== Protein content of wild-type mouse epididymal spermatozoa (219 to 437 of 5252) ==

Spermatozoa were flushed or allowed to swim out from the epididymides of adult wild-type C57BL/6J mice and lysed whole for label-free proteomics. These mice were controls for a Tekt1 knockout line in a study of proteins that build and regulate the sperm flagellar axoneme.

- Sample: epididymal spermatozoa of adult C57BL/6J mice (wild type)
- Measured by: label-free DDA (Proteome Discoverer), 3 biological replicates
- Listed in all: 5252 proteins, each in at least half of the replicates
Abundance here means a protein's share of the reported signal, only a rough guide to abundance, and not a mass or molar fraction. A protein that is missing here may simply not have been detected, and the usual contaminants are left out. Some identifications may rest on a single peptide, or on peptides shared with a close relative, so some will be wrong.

{"Gene": "Them4", "Protein id": "Q3UUI3", "Protein": "Acyl-coenzyme A thioesterase THEM4", "Share (%)": 0.067}
{"Gene": "Psmc6", "Protein id": "P62334", "Protein": "26S proteasome regulatory subunit 10B", "Share (%)": 0.067}
{"Gene": "Psmc2", "Protein id": "P46471", "Protein": "26S proteasome regulatory subunit 7", "Share (%)": 0.067}
{"Gene": "Odad2", "Protein id": "B2RY50", "Protein": "Outer dynein arm-docking complex subunit 2", "Share (%)": 0.066}
{"Gene": "Akap4", "Protein id": "Q60662", "Protein": "A-kinase anchor protein 4", "Share (%)": 0.065}
{"Gene": "Psmb5", "Protein id": "O55234", "Protein": "Proteasome subunit beta type-5", "Share (%)": 0.065}
{"Gene": "Psma5", "Protein id": "Q9Z2U1", "Protein": "Proteasome subunit alpha type-5", "Share (%)": 0.065}
{"Gene": "Psmc4", "Protein id": "P54775", "Protein": "26S proteasome regulatory subunit 6B", "Share (%)": 0.065}
{"Gene": "Vdac2", "Protein id": "G3UX26", "Protein": "Voltage-dependent anion-selective channel protein 2", "Share (%)": 0.065}
{"Gene": "Ezr", "Protein id": "P26040", "Protein": "Ezrin", "Share (%)": 0.064}
{"Gene": "Prdx6b", "Protein id": "Q8BG37", "Protein": "Peroxiredoxin-6", "Share (%)": 0.064}
{"Gene": "Ppib", "Protein id": "P24369", "Protein": "Peptidyl-prolyl cis-trans isomerase B", "Share (%)": 0.064}
{"Gene": "Pdha1", "Protein id": "P35486", "Protein": "Pyruvate dehydrogenase E1 component subunit alpha, somatic form, mitochondrial", "Share (%)": 0.063}
{"Gene": "Ppm1b", "Protein id": "Q99NF7", "Protein": "protein-serine/threonine phosphatase", "Share (%)": 0.063}
{"Gene": "Gstm5", "Protein id": "P48774", "Protein": "Glutathione S-transferase Mu 5", "Share (%)": 0.063}
{"Gene": "Ndufa10", "Protein id": "Q99LC3", "Protein": "NADH dehydrogenase [ubiquinone] 1 alpha subcomplex subunit 10, mitochondrial", "Share (%)": 0.062}
{"Gene": "Canx", "Protein id": "P35564", "Protein": "Calnexin", "Share (%)": 0.062}
{"Gene": "Psma6", "Protein id": "Q9QUM9", "Protein": "Proteasome subunit alpha type-6", "Share (%)": 0.062}
{"Gene": "Atp5pb", "Protein id": "Q9CQQ7", "Protein": "ATP synthase peripheral stalk subunit b, mitochondrial", "Share (%)": 0.062}
{"Gene": "Glipr1l1", "Protein id": "Q9DAG6", "Protein": "GLIPR1-like protein 1", "Share (%)": 0.062}
{"Gene": "Ptgds", "Protein id": "O09114", "Protein": "Prostaglandin-H2 D-isomerase", "Share (%)": 0.061}
{"Gene": "Abhd10", "Protein id": "Q6PE15", "Protein": "Palmitoyl-protein thioesterase ABHD10, mitochondrial", "Share (%)": 0.06}
{"Gene": "Adam32", "Protein id": "Q8K410", "Protein": "Disintegrin and metalloproteinase domain-containing protein 32", "Share (%)": 0.06}
{"Gene": "Ces1d", "Protein id": "Q8VCT4", "Protein": "Carboxylesterase 1D", "Share (%)": 0.06}
{"Gene": "Dhrs4", "Protein id": "Q99LB2", "Protein": "Dehydrogenase/reductase SDR family member 4", "Share (%)": 0.06}
{"Gene": "Psmd3", "Protein id": "P14685", "Protein": "26S proteasome non-ATPase regulatory subunit 3", "Share (%)": 0.059}
{"Gene": "Glud1", "Protein id": "P26443", "Protein": "Glutamate dehydrogenase 1, mitochondrial", "Share (%)": 0.059}
{"Gene": "Pdia4", "Protein id": "A0A0R4J0Z1", "Protein": "Protein disulfide-isomerase A4", "Share (%)": 0.058}
{"Gene": "Eef2", "Protein id": "P58252", "Protein": "Elongation factor 2", "Share (%)": 0.058}
{"Gene": "Fam162a", "Protein id": "Q9D6U8", "Protein": "Protein FAM162A", "Share (%)": 0.058}
{"Gene": "Letm1", "Protein id": "Q9Z2I0", "Protein": "Mitochondrial proton/calcium exchanger protein", "Share (%)": 0.058}
{"Gene": "Prcp", "Protein id": "Q7TMR0", "Protein": "Lysosomal Pro-X carboxypeptidase", "Share (%)": 0.057}
{"Gene": "Aldh9a1", "Protein id": "Q9JLJ2", "Protein": "4-trimethylaminobutyraldehyde dehydrogenase", "Share (%)": 0.057}
{"Gene": "Spag6", "Protein id": "Q9JLI7", "Protein": "Sperm-associated antigen 6", "Share (%)": 0.057}
{"Gene": "Pgrmc1", "Protein id": "O55022", "Protein": "Membrane-associated progesterone receptor component 1", "Share (%)": 0.057}
{"Gene": "Mthfd1l", "Protein id": "Q3V3R1", "Protein": "Monofunctional C1-tetrahydrofolate synthase, mitochondrial", "Share (%)": 0.057}
{"Gene": "Cltc", "Protein id": "Q68FD5", "Protein": "Clathrin heavy chain 1", "Share (%)": 0.056}
{"Gene": "Psmb6", "Protein id": "Q60692", "Protein": "Proteasome subunit beta type-6", "Share (%)": 0.056}
{"Gene": "Uqcr10", "Protein id": "Q8R1I1", "Protein": "Cytochrome b-c1 complex subunit 9", "Share (%)": 0.056}
{"Gene": "Prps1l3", "Protein id": "G3UXL2", "Protein": "Ribose-phosphate pyrophosphokinase 1", "Share (%)": 0.056}
{"Gene": "Defb22", "Protein id": "Q8BVC1", "Protein": "Beta-defensin 22", "Share (%)": 0.056}
{"Gene": "Slc2a5", "Protein id": "Q9WV38", "Protein": "Solute carrier family 2, facilitated glucose transporter member 5", "Share (%)": 0.056}
{"Gene": "Psmb4", "Protein id": "P99026", "Protein": "Proteasome subunit beta type-4", "Share (%)": 0.056}
{"Gene": "Psma3", "Protein id": "O70435", "Protein": "Proteasome subunit alpha type-3", "Share (%)": 0.055}
{"Gene": "Psma8", "Protein id": "Q9CWH6", "Protein": "Proteasome subunit alpha type-8", "Share (%)": 0.055}
{"Gene": "Pebp4", "Protein id": "Q9D9G2", "Protein": "Phosphatidylethanolamine-binding protein 4", "Share (%)": 0.055}
{"Gene": "Cand1", "Protein id": "Q6ZQ38", "Protein": "Cullin-associated NEDD8-dissociated protein 1", "Share (%)": 0.055}
{"Gene": "Gstm1", "Protein id": "P10649", "Protein": "Glutathione S-transferase Mu 1", "Share (%)": 0.055}
{"Gene": "H3c2", "Protein id": "P84228", "Protein": "Histone H3.2", "Share (%)": 0.054}
{"Gene": "Nipsnap3a", "Protein id": "G3X8S9", "Protein": "Nipsnap homolog 3A", "Share (%)": 0.054}
{"Gene": "Q8BPC6", "Protein id": "Q8BPC6", "Protein": "Probable isocitrate dehydrogenase [NAD] gamma 2, mitochondrial", "Share (%)": 0.054}
{"Gene": "Gatd3", "Protein id": "Q9D172", "Protein": "Glutamine amidotransferase-like class 1 domain-containing protein 3, mitochondrial", "Share (%)": 0.054}
{"Gene": "Psmc5", "Protein id": "P62196", "Protein": "26S proteasome regulatory subunit 8", "Share (%)": 0.053}
{"Gene": "Ropn1", "Protein id": "Q9ESG2", "Protein": "Ropporin-1", "Share (%)": 0.053}
{"Gene": "Immt", "Protein id": "Q8CAQ8", "Protein": "MICOS complex subunit Mic60", "Share (%)": 0.053}
{"Gene": "Atp5f1d", "Protein id": "Q9D3D9", "Protein": "ATP synthase F(1) complex subunit delta, mitochondrial", "Share (%)": 0.053}
{"Gene": "Hyal5", "Protein id": "Q812F3", "Protein": "Hyaluronidase-5", "Share (%)": 0.052}
{"Gene": "Tf", "Protein id": "Q921I1", "Protein": "Serotransferrin", "Share (%)": 0.052}
{"Gene": "Akr7a2", "Protein id": "Q8CG76", "Protein": "Aflatoxin B1 aldehyde reductase member 2", "Share (%)": 0.052}
{"Gene": "Iqgap1", "Protein id": "Q9JKF1", "Protein": "Ras GTPase-activating-like protein IQGAP1", "Share (%)": 0.052}
{"Gene": "Rab14", "Protein id": "Q91V41", "Protein": "Ras-related protein Rab-14", "Share (%)": 0.052}
{"Gene": "Efcab6", "Protein id": "Q6P1E8", "Protein": "EF-hand calcium-binding domain-containing protein 6", "Share (%)": 0.052}
{"Gene": "H2bc3", "Protein id": "Q64475", "Protein": "Histone H2B type 1-B", "Share (%)": 0.051}
{"Gene": "Psmb2", "Protein id": "Q9R1P3", "Protein": "Proteasome subunit beta type-2", "Share (%)": 0.051}
{"Gene": "Timm44", "Protein id": "O35857", "Protein": "Mitochondrial import inner membrane translocase subunit TIM44", "Share (%)": 0.051}
{"Gene": "Gm4787", "Protein id": "B2RUD9", "Protein": "Predicted gene 4787", "Share (%)": 0.051}
{"Gene": "Tagln", "Protein id": "P37804", "Protein": "Transgelin", "Share (%)": 0.051}
{"Gene": "Psmc3", "Protein id": "O88685", "Protein": "26S proteasome regulatory subunit 6A", "Share (%)": 0.05}
{"Gene": "Trim69", "Protein id": "Q80X56", "Protein": "E3 ubiquitin-protein ligase TRIM69", "Share (%)": 0.05}
{"Gene": "Adam6b", "Protein id": "Q6IMH7", "Protein": "A disintegrin and metallopeptidase domain 6B", "Share (%)": 0.05}
{"Gene": "Eqtn", "Protein id": "Q9D9V2", "Protein": "Equatorin", "Share (%)": 0.049}
{"Gene": "Clu", "Protein id": "Q06890", "Protein": "Clusterin", "Share (%)": 0.049}
{"Gene": "Phospho1", "Protein id": "Q8R2H9", "Protein": "Phosphoethanolamine/phosphocholine phosphatase", "Share (%)": 0.049}
{"Gene": "G6pd2", "Protein id": "P97324", "Protein": "Glucose-6-phosphate 1-dehydrogenase 2", "Share (%)": 0.049}
{"Gene": "Atp1b3", "Protein id": "P97370", "Protein": "Sodium/potassium-transporting ATPase subunit beta-3", "Share (%)": 0.049}
{"Gene": "Fabp9", "Protein id": "A0A0A6YXI2", "Protein": "Fatty acid binding protein 9, testis", "Share (%)": 0.049}
{"Gene": "Ppia", "Protein id": "P17742", "Protein": "Peptidyl-prolyl cis-trans isomerase A", "Share (%)": 0.049}
{"Gene": "Man2c1", "Protein id": "Q91W89", "Protein": "Alpha-mannosidase 2C1", "Share (%)": 0.048}
{"Gene": "Ces5a", "Protein id": "Q6AW46", "Protein": "Carboxylesterase 5A", "Share (%)": 0.048}
{"Gene": "Phb1", "Protein id": "P67778", "Protein": "Prohibitin 1", "Share (%)": 0.048}
{"Gene": "Atp5f1e", "Protein id": "P56382", "Protein": "ATP synthase F(1) complex subunit epsilon, mitochondrial", "Share (%)": 0.047}
{"Gene": "Scamp2", "Protein id": "A0A1L1SUU4", "Protein": "Secretory carrier-associated membrane protein", "Share (%)": 0.047}
{"Gene": "Prss39", "Protein id": "O70169", "Protein": "Inactive serine protease 39", "Share (%)": 0.047}
{"Gene": "Suox", "Protein id": "Q8R086", "Protein": "Sulfite oxidase, mitochondrial", "Share (%)": 0.047}
{"Gene": "Prss46", "Protein id": "Q5M8S2", "Protein": "Serine protease 46", "Share (%)": 0.047}
{"Gene": "Ldha", "Protein id": "A0A1B0GSX0", "Protein": "L-lactate dehydrogenase", "Share (%)": 0.046}
{"Gene": "Vdac1", "Protein id": "Q60932", "Protein": "Non-selective voltage-gated ion channel VDAC1", "Share (%)": 0.046}
{"Gene": "Psmd12", "Protein id": "Q9D8W5", "Protein": "26S proteasome non-ATPase regulatory subunit 12", "Share (%)": 0.046}
{"Gene": "Znf551", "Protein id": "B2RUI1", "Protein": "Zinc finger protein 551", "Share (%)": 0.046}
{"Gene": "Acot7", "Protein id": "E9PYH2", "Protein": "Acyl-CoA thioesterase 7", "Share (%)": 0.046}
{"Gene": "Spam1", "Protein id": "P48794", "Protein": "Hyaluronidase PH-20", "Share (%)": 0.046}
{"Gene": "H1-4", "Protein id": "P43274", "Protein": "Histone H1.4", "Share (%)": 0.046}
{"Gene": "Shmt2", "Protein id": "Q9CZN7", "Protein": "Serine hydroxymethyltransferase, mitochondrial", "Share (%)": 0.046}
{"Gene": "Phb2", "Protein id": "O35129", "Protein": "Prohibitin-2", "Share (%)": 0.045}
{"Gene": "Ndufs2", "Protein id": "Q91WD5", "Protein": "NADH dehydrogenase [ubiquinone] iron-sulfur protein 2, mitochondrial", "Share (%)": 0.045}
{"Gene": "Atp5me", "Protein id": "Q06185", "Protein": "ATP synthase F(0) complex subunit e, mitochondrial", "Share (%)": 0.045}
{"Gene": "Srrm1", "Protein id": "F6T4M4", "Protein": "Serine/arginine repetitive matrix 1", "Share (%)": 0.045}
{"Gene": "Dynll1", "Protein id": "P63168", "Protein": "Dynein light chain 1, cytoplasmic", "Share (%)": 0.045}
{"Gene": "Hspa8", "Protein id": "P63017", "Protein": "Heat shock cognate 71 kDa protein", "Share (%)": 0.045}
{"Gene": "Vars1", "Protein id": "Q9Z1Q9", "Protein": "Valine--tRNA ligase", "Share (%)": 0.045}
{"Gene": "Ndufa13", "Protein id": "Q9ERS2", "Protein": "NADH dehydrogenase [ubiquinone] 1 alpha subcomplex subunit 13", "Share (%)": 0.044}
{"Gene": "Trav15n-1", "Protein id": "A0A0G2JGU6", "Protein": "T cell receptor alpha variable 15N-1", "Share (%)": 0.044}
{"Gene": "Nme8", "Protein id": "Q715T0", "Protein": "Thioredoxin domain-containing protein 3", "Share (%)": 0.044}
{"Gene": "Psmb7", "Protein id": "P70195", "Protein": "Proteasome subunit beta type-7", "Share (%)": 0.044}
{"Gene": "Csnk2a2", "Protein id": "O54833", "Protein": "Casein kinase II subunit alpha'", "Share (%)": 0.043}
{"Gene": "Lmna", "Protein id": "P48678", "Protein": "Prelamin-A/C", "Share (%)": 0.043}
{"Gene": "Catspere1", "Protein id": "A0A5F8MPP5", "Protein": "Cation channel sperm associated auxiliary subunit epsilon 1", "Share (%)": 0.043}
{"Gene": "Psmb1", "Protein id": "O09061", "Protein": "Proteasome subunit beta type-1", "Share (%)": 0.043}
{"Gene": "Slc16a7", "Protein id": "O70451", "Protein": "Monocarboxylate transporter 2", "Share (%)": 0.042}
{"Gene": "Atp8b3", "Protein id": "Q6UQ17", "Protein": "Phospholipid-transporting ATPase IK", "Share (%)": 0.042}
{"Gene": "Afg3l2", "Protein id": "Q8JZQ2", "Protein": "Mitochondrial inner membrane m-AAA protease component AFG3L2", "Share (%)": 0.042}
{"Gene": "Bpgm", "Protein id": "P15327", "Protein": "Bisphosphoglycerate mutase", "Share (%)": 0.041}
{"Gene": "Slc25a10", "Protein id": "Q9QZD8", "Protein": "Mitochondrial dicarboxylate carrier", "Share (%)": 0.041}
{"Gene": "Hsd17b8", "Protein id": "P50171", "Protein": "(3R)-3-hydroxyacyl-CoA dehydrogenase", "Share (%)": 0.041}
{"Gene": "Slc25a20", "Protein id": "Q9Z2Z6", "Protein": "Mitochondrial carnitine/acylcarnitine carrier protein", "Share (%)": 0.041}
{"Gene": "Ppp2r1a", "Protein id": "Q76MZ3", "Protein": "Serine/threonine-protein phosphatase 2A 65 kDa regulatory subunit A alpha isoform", "Share (%)": 0.04}
{"Gene": "Ndufa8", "Protein id": "Q9DCJ5", "Protein": "NADH dehydrogenase [ubiquinone] 1 alpha subcomplex subunit 8", "Share (%)": 0.04}
{"Gene": "Ndufa9", "Protein id": "A0A0R3P9C8", "Protein": "NADH dehydrogenase [ubiquinone] 1 alpha subcomplex subunit 9, mitochondrial", "Share (%)": 0.04}
{"Gene": "Hadh", "Protein id": "Q61425", "Protein": "Hydroxyacyl-coenzyme A dehydrogenase, mitochondrial", "Share (%)": 0.04}
{"Gene": "Uba1", "Protein id": "Q02053", "Protein": "Ubiquitin-like modifier-activating enzyme 1", "Share (%)": 0.04}
{"Gene": "Pdzk1", "Protein id": "A0A0R4J1V0", "Protein": "PDZ domain containing 1", "Share (%)": 0.04}
{"Gene": "Psmd7", "Protein id": "P26516", "Protein": "26S proteasome non-ATPase regulatory subunit 7", "Share (%)": 0.04}
{"Gene": "Apoo", "Protein id": "Q9DCZ4", "Protein": "MICOS complex subunit Mic26", "Share (%)": 0.04}
{"Gene": "Serpina1f", "Protein id": "G3X9Z5", "Protein": "Serine (or cysteine) peptidase inhibitor, clade A, member 1F", "Share (%)": 0.04}
{"Gene": "Dnah7c", "Protein id": "A0A087WR13", "Protein": "Dynein, axonemal, heavy chain 7C", "Share (%)": 0.04}
{"Gene": "Odad4", "Protein id": "Q9D4B2", "Protein": "Outer dynein arm-docking complex subunit 4", "Share (%)": 0.039}
{"Gene": "Dlst", "Protein id": "Q9D2G2", "Protein": "Dihydrolipoyllysine-residue succinyltransferase component of 2-oxoglutarate dehydrogenase complex, mitochondrial", "Share (%)": 0.039}
{"Gene": "Pacrg", "Protein id": "Q9DAK2", "Protein": "Parkin coregulated gene protein homolog", "Share (%)": 0.039}
{"Gene": "Amdhd2", "Protein id": "F7CUP3", "Protein": "Amidohydrolase domain containing 2", "Share (%)": 0.039}
{"Gene": "Hyou1", "Protein id": "Q9JKR6", "Protein": "Hypoxia up-regulated protein 1", "Share (%)": 0.039}
{"Gene": "Ndufb9", "Protein id": "Q9CQJ8", "Protein": "NADH dehydrogenase [ubiquinone] 1 beta subcomplex subunit 9", "Share (%)": 0.039}
{"Gene": "Syngr4", "Protein id": "Q9Z1L2", "Protein": "Synaptogyrin-4", "Share (%)": 0.039}
{"Gene": "Erp44", "Protein id": "Q9D1Q6", "Protein": "Endoplasmic reticulum resident protein 44", "Share (%)": 0.039}
{"Gene": "Tpi1", "Protein id": "P17751", "Protein": "Triosephosphate isomerase", "Share (%)": 0.039}
{"Gene": "Ldhb", "Protein id": "A0A6I8MX27", "Protein": "L-lactate dehydrogenase", "Share (%)": 0.039}
{"Gene": "St6galnac2", "Protein id": "C0J8I2", "Protein": "Alpha-N-acetylgalactosaminide alpha-2,6-sialyltransferase 2", "Share (%)": 0.039}
{"Gene": "Ugp2", "Protein id": "Q91ZJ5", "Protein": "UTP--glucose-1-phosphate uridylyltransferase", "Share (%)": 0.039}
{"Gene": "Prkar1a", "Protein id": "Q9DBC7", "Protein": "cAMP-dependent protein kinase type I-alpha regulatory subunit", "Share (%)": 0.038}
{"Gene": "Dnali1", "Protein id": "Q8BVN8", "Protein": "Axonemal dynein light intermediate polypeptide 1", "Share (%)": 0.038}
{"Gene": "Rab11b", "Protein id": "P46638", "Protein": "Ras-related protein Rab-11B", "Share (%)": 0.038}
{"Gene": "Psmd6", "Protein id": "Q99JI4", "Protein": "26S proteasome non-ATPase regulatory subunit 6", "Share (%)": 0.038}
{"Gene": "Dnah3", "Protein id": "A0A140LIN9", "Protein": "Dynein, axonemal, heavy chain 3", "Share (%)": 0.038}
{"Gene": "Myh9", "Protein id": "Q8VDD5", "Protein": "Myosin-9", "Share (%)": 0.038}
{"Gene": "Pgd", "Protein id": "Q9DCD0", "Protein": "6-phosphogluconate dehydrogenase, decarboxylating", "Share (%)": 0.038}
{"Gene": "Prss21", "Protein id": "Q9JHJ7", "Protein": "Testisin", "Share (%)": 0.038}
{"Gene": "Dnah6", "Protein id": "E9Q0B6", "Protein": "Dynein, axonemal, heavy chain 6", "Share (%)": 0.037}
{"Gene": "Csnk1a1", "Protein id": "H7BXB1", "Protein": "non-specific serine/threonine protein kinase", "Share (%)": 0.037}
{"Gene": "Cyb5b", "Protein id": "Q9CQX2", "Protein": "Cytochrome b5 type B", "Share (%)": 0.037}
{"Gene": "Tssk1b", "Protein id": "Q61241", "Protein": "Testis-specific serine/threonine-protein kinase 1", "Share (%)": 0.037}
{"Gene": "Ndufs3", "Protein id": "Q9DCT2", "Protein": "NADH dehydrogenase [ubiquinone] iron-sulfur protein 3, mitochondrial", "Share (%)": 0.037}
{"Gene": "Fasn", "Protein id": "P19096", "Protein": "Fatty acid synthase", "Share (%)": 0.036}
{"Gene": "Cimap1a", "Protein id": "Q920N1", "Protein": "Ciliary microtubule associated protein 1A", "Share (%)": 0.036}
{"Gene": "Adam5", "Protein id": "F6S1B5", "Protein": "A disintegrin and metallopeptidase domain 5", "Share (%)": 0.036}
{"Gene": "Scp2", "Protein id": "P32020", "Protein": "Sterol carrier protein 2", "Share (%)": 0.036}
{"Gene": "Slc25a4", "Protein id": "P48962", "Protein": "ADP/ATP translocase 1", "Share (%)": 0.036}
{"Gene": "Acad9", "Protein id": "Q8JZN5", "Protein": "Complex I assembly factor ACAD9, mitochondrial", "Share (%)": 0.036}
{"Gene": "Vps13a", "Protein id": "Q5H8C4", "Protein": "Intermembrane lipid transfer protein VPS13A", "Share (%)": 0.036}
{"Gene": "Uggt1", "Protein id": "Q6P5E4", "Protein": "UDP-glucose:glycoprotein glucosyltransferase 1", "Share (%)": 0.036}
{"Gene": "Ace3", "Protein id": "D0G895", "Protein": "Angiotensin-converting enzyme-like protein Ace3", "Share (%)": 0.036}
{"Gene": "Ptgs1", "Protein id": "P22437", "Protein": "Prostaglandin G/H synthase 1", "Share (%)": 0.036}
{"Gene": "Uqcrh", "Protein id": "P99028", "Protein": "Cytochrome b-c1 complex subunit 6, mitochondrial", "Share (%)": 0.035}
{"Gene": "Ahnak", "Protein id": "E9Q616", "Protein": "AHNAK nucleoprotein", "Share (%)": 0.035}
{"Gene": "Dpp3", "Protein id": "Q99KK7", "Protein": "Dipeptidyl peptidase 3", "Share (%)": 0.034}
{"Gene": "Naxe", "Protein id": "Q8K4Z3", "Protein": "NAD(P)H-hydrate epimerase", "Share (%)": 0.034}
{"Gene": "Ldhd", "Protein id": "Q7TNG8", "Protein": "Probable D-lactate dehydrogenase, mitochondrial", "Share (%)": 0.034}
{"Gene": "Oxct1", "Protein id": "Q9D0K2", "Protein": "Succinyl-CoA:3-ketoacid coenzyme A transferase 1, mitochondrial", "Share (%)": 0.034}
{"Gene": "Lrp2", "Protein id": "A2ARV4", "Protein": "Low-density lipoprotein receptor-related protein 2", "Share (%)": 0.034}
{"Gene": "Cbr4", "Protein id": "Q91VT4", "Protein": "3-oxoacyl-[acyl-carrier-protein] reductase", "Share (%)": 0.034}
{"Gene": "Anxa2", "Protein id": "P07356", "Protein": "Annexin A2", "Share (%)": 0.034}
{"Gene": "Atp13a1", "Protein id": "Q9EPE9", "Protein": "Endoplasmic reticulum transmembrane helix translocase", "Share (%)": 0.034}
{"Gene": "Rpn1", "Protein id": "Q91YQ5", "Protein": "Dolichyl-diphosphooligosaccharide--protein glycosyltransferase subunit 1", "Share (%)": 0.034}
{"Gene": "Ptgs2", "Protein id": "Q05769", "Protein": "Prostaglandin G/H synthase 2", "Share (%)": 0.034}
{"Gene": "Ppm1a", "Protein id": "P49443", "Protein": "Protein phosphatase 1A", "Share (%)": 0.033}
{"Gene": "Naxd", "Protein id": "Q9CZ42", "Protein": "ATP-dependent (S)-NAD(P)H-hydrate dehydratase", "Share (%)": 0.033}
{"Gene": "Atp6v1a", "Protein id": "P50516", "Protein": "V-type proton ATPase catalytic subunit A", "Share (%)": 0.033}
{"Gene": "Rrbp1", "Protein id": "A2AVJ7", "Protein": "Ribosome binding protein 1", "Share (%)": 0.033}
{"Gene": "Cfap45", "Protein id": "Q9D9U9", "Protein": "Cilia- and flagella-associated protein 45", "Share (%)": 0.033}
{"Gene": "Hint1", "Protein id": "P70349", "Protein": "Adenosine 5'-monophosphoramidase HINT1", "Share (%)": 0.033}
{"Gene": "Pudp", "Protein id": "Q9D5U5", "Protein": "Pseudouridine-5'-phosphatase", "Share (%)": 0.033}
{"Gene": "Eef1d", "Protein id": "A0A0R4J1E2", "Protein": "Elongation factor 1-delta", "Share (%)": 0.033}
{"Gene": "Apoh", "Protein id": "Q01339", "Protein": "Beta-2-glycoprotein 1", "Share (%)": 0.032}
{"Gene": "Ptchd3", "Protein id": "Q0EEE2", "Protein": "Patched domain-containing protein 3", "Share (%)": 0.032}
{"Gene": "Plbd2", "Protein id": "Q3TCN2", "Protein": "Putative phospholipase B-like 2", "Share (%)": 0.032}
{"Gene": "Trap1", "Protein id": "Q9CQN1", "Protein": "Heat shock protein 75 kDa, mitochondrial", "Share (%)": 0.032}
{"Gene": "Kiaa2013", "Protein id": "Q91X21", "Protein": "Uncharacterized protein KIAA2013", "Share (%)": 0.032}
{"Gene": "Htra2", "Protein id": "Q9JIY5", "Protein": "Serine protease HTRA2, mitochondrial", "Share (%)": 0.032}
{"Gene": "Ptpa", "Protein id": "P58389", "Protein": "Serine/threonine-protein phosphatase 2A activator", "Share (%)": 0.031}
{"Gene": "Ranbp17", "Protein id": "Q99NF8", "Protein": "Ran-binding protein 17", "Share (%)": 0.031}
{"Gene": "Dnaja4", "Protein id": "Q9JMC3", "Protein": "DnaJ homolog subfamily A member 4", "Share (%)": 0.031}
{"Gene": "Echs1", "Protein id": "Q8BH95", "Protein": "Enoyl-CoA hydratase, mitochondrial", "Share (%)": 0.031}
{"Gene": "Lypd10", "Protein id": "Q810N3", "Protein": "Ly6/PLAUR domain containing 10", "Share (%)": 0.031}
{"Gene": "Krt18", "Protein id": "P05784", "Protein": "Keratin, type I cytoskeletal 18", "Share (%)": 0.031}
{"Gene": "Pgp", "Protein id": "Q8CHP8", "Protein": "Glycerol-3-phosphate phosphatase", "Share (%)": 0.031}
{"Gene": "Uchl1", "Protein id": "Q9R0P9", "Protein": "Ubiquitin carboxyl-terminal hydrolase isozyme L1", "Share (%)": 0.031}
{"Gene": "Pitrm1", "Protein id": "Q8K411", "Protein": "Presequence protease, mitochondrial", "Share (%)": 0.031}
{"Gene": "Eci1", "Protein id": "P42125", "Protein": "Enoyl-CoA delta isomerase 1, mitochondrial", "Share (%)": 0.031}
{"Gene": "Gnpda2", "Protein id": "Q9CRC9", "Protein": "Glucosamine-6-phosphate deaminase 2", "Share (%)": 0.031}
{"Gene": "Nagk", "Protein id": "Q9QZ08", "Protein": "N-acetyl-D-glucosamine kinase", "Share (%)": 0.031}
{"Gene": "Mroh1", "Protein id": "E0CZ22", "Protein": "Maestro heat-like repeat-containing protein family member 1", "Share (%)": 0.031}
{"Gene": "Mia3", "Protein id": "A0A0R4J2D3", "Protein": "MIA SH3 domain ER export factor 3", "Share (%)": 0.031}
{"Gene": "Aldh16a1", "Protein id": "A0A1B0GSU0", "Protein": "Aldehyde dehydrogenase family 16 member A1", "Share (%)": 0.03}
{"Gene": "Mycbpap", "Protein id": "A0A668KL73", "Protein": "MYCBP associated protein", "Share (%)": 0.03}
{"Gene": "Adam6a", "Protein id": "B2RSY5", "Protein": "A disintegrin and metallopeptidase domain 6", "Share (%)": 0.03}
{"Gene": "Rsph6a", "Protein id": "Q8CDR2", "Protein": "Radial spoke head protein 6 homolog A", "Share (%)": 0.03}
{"Gene": "Nt5c1b", "Protein id": "Q91YE9", "Protein": "Cytosolic 5'-nucleotidase 1B", "Share (%)": 0.03}
{"Gene": "Tssk4", "Protein id": "Q9D411", "Protein": "Testis-specific serine/threonine-protein kinase 4", "Share (%)": 0.03}
{"Gene": "Prss54", "Protein id": "A6H685", "Protein": "Serine protease 54", "Share (%)": 0.03}
{"Gene": "Txndc2", "Protein id": "A0A3B2W416", "Protein": "Thioredoxin domain containing 2 (spermatozoa)", "Share (%)": 0.03}
{"Gene": "Spaca4", "Protein id": "Q80ZQ0", "Protein": "Sperm acrosome membrane-associated protein 4", "Share (%)": 0.03}
{"Gene": "Catsperb", "Protein id": "A2RTF1", "Protein": "Cation channel sperm-associated auxiliary subunit beta", "Share (%)": 0.029}
{"Gene": "Csnk1g2", "Protein id": "Q8BVP5", "Protein": "Casein kinase I isoform gamma-2", "Share (%)": 0.029}
{"Gene": "Csnk2a1", "Protein id": "Q60737", "Protein": "Casein kinase II subunit alpha", "Share (%)": 0.029}
{"Gene": "Ghitm", "Protein id": "Q91VC9", "Protein": "Growth hormone-inducible transmembrane protein", "Share (%)": 0.029}
{"Gene": "Acat2", "Protein id": "Q8CAY6", "Protein": "Acetyl-CoA acetyltransferase, cytosolic", "Share (%)": 0.029}
{"Gene": "Lcn5", "Protein id": "A2AJB7", "Protein": "Epididymal-specific lipocalin-5", "Share (%)": 0.028}
{"Gene": "Slc6a16", "Protein id": "A0A1L1SR47", "Protein": "Solute carrier family 6, member 16", "Share (%)": 0.028}
{"Gene": "Npepps", "Protein id": "Q11011", "Protein": "Puromycin-sensitive aminopeptidase", "Share (%)": 0.028}
{"Gene": "Atp5mg", "Protein id": "Q9CPQ8", "Protein": "ATP synthase F(0) complex subunit g, mitochondrial", "Share (%)": 0.028}
{"Gene": "Psmd13", "Protein id": "Q9WVJ2", "Protein": "26S proteasome non-ATPase regulatory subunit 13", "Share (%)": 0.028}